NCU04212, TPR domain-containing protein in Neurospora crassa

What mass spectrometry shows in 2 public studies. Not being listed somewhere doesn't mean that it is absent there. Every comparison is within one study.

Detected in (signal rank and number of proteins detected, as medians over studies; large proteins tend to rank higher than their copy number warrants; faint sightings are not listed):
  conidia [rank 1100 of 3600 (1 study)]
  mycelium [rank 1200 of 3600 (1 study)]
  cultured cells [rank 1400 of 2800 (1 study)]